SSO1 Protein SSO1 in Saccharomyces cerevisiae

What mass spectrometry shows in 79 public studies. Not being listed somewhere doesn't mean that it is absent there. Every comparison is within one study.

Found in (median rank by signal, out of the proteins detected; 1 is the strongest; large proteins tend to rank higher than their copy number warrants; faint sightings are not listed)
- colonies; rank 640 of 2500 (1 study)
- cultured cells; rank 1200 of 3300 (66 studies, middle half 830 to 1500)
- meiotic cells; rank 1200 of 2600 (1 study)

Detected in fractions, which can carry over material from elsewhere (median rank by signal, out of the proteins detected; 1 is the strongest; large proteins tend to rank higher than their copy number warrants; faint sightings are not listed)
- cultured cells, vacuoles; rank 240 of 2100 (1 study)
- cultured cells, 12,000 g pellet; rank 420 of 3600 (1 study)
- cultured cells, 1,000 g pellet; rank 500 of 3900 (1 study)
- cultured cells, 24,000 g pellet; rank 480 of 3400 (1 study)
- cultured cells, carbonate-washed membranes; rank 440 of 2900 (1 study)
- cultured cells, 3,000 g pellet; rank 550 of 3900 (1 study)
- cultured cells, 6,000 g pellet; rank 600 of 4000 (1 study)
- cultured cells, insoluble fraction; rank 600 of 3000 (2 studies, 550 to 640)
- cultured cells, vacuolar membrane; rank 650 of 2600 (1 study)
- cultured cells, mitochondria; rank 720 of 3000 (3 studies, 570 to 880)
- cultured cells, ER membranes, Rtn1 immunoisolation; rank 640 of 2300 (1 study)
- cultured cells, nucleus; rank 990 of 3400 (1 study)

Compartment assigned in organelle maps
- plasma membrane; yeast cells

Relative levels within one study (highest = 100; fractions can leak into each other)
- fractions of cultured cells: carbonate-washed membranes 100, ER membranes, Rtn1 immunoisolation 100, crude membranes 38, whole 17
- fractions of cultured cells: 100 kDa filter retentate 100, 30 kDa filter retentate 49, 50 kDa filter retentate 29
- fractions of cultured cells: 1,000 g pellet 100, 3,000 g pellet 94, 12,000 g pellet 81, 6,000 g pellet 70, down to cytosol 6

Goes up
- Saccharomyces cerevisiae chemostat cultures at dilution rate 0.2 per hour; nitrogen limitation (C/N 30) vs carbon limitation: 2.4× (n=2)
- Saccharomyces cerevisiae chemostat cultures at dilution rate 0.2 per hour; nitrogen limitation (C/N 50) vs carbon limitation: 4.2× (n=2)
- Saccharomyces cerevisiae chemostat cultures at dilution rate 0.2 per hour; nitrogen limitation (C/N 115) vs carbon limitation: 4.7× (n=2)
- Saccharomyces cerevisiae cells; 42 °C for 60 min vs 25 °C, Hsf1-depleted Msn2/4-deleted cells: quantified only in Mutant soluble 42C (n=3)
- diploid SK1 budding yeast cells; 10 h vs 0 h in sporulation medium: 2.9× (n=3)
- vacuoles isolated from Saccharomyces cerevisiae cells; vps1 deletion vs wild type: 2.9× (n=3)

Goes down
- chromatin fraction of alpha-factor G1-arrested Saccharomyces cerevisiae cells; Zeocin vs untreated, in wild-type cells: 1.6× (n=3)
- Saccharomyces cerevisiae cells; 37 °C for 60 min vs 25 °C, Hsf1-depleted Msn2/4-deleted cells: 1.9× (n=3)
- diploid SK1 budding yeast cells; ndt80 deletion vs wild type, both at 10 h in sporulation medium: 2.3× (n=3)
- Saccharomyces cerevisiae cells; UPF3 deletion vs wild type: 1.5× (n=4)
- Saccharomyces cerevisiae W303-derived yeast cells; atg13 deletion vs wild type, both under nitrogen starvation: 1.5× (n=3)
- Saccharomyces cerevisiae W303-derived yeast cells; atg13 pho81 double deletion vs wild type, both under nitrogen starvation: 1.5× (n=3)
- Saccharomyces cerevisiae cells; ethanol vs glucose as carbon source, wild type: 1.6× (n=4)

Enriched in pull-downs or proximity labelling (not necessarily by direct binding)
- cobalt-affinity pull-downs from UV-irradiated Saccharomyces cerevisiae W303 cells; His-Hsc82 pull-down vs untagged strain pull-down: 4.3× (n=3)

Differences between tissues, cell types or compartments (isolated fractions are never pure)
- Saccharomyces cerevisiae cells expressing Elo3 bait grown in SCD complete medium; Elo3-isolated ER membranes vs whole cell lysate: 11× higher (n=3)
- Saccharomyces cerevisiae cells expressing Rtn1 bait grown in SCD complete medium; Rtn1-isolated ER membranes vs whole cell lysate: 12× higher (n=3)

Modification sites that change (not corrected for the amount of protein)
- S59 phosphorylation (P32867): Saccharomyces cerevisiae wild-type cells grown in synthetic dextrose complete medium; nitrogen starvation vs exponential growth, wild type: 2.6× higher (n=6)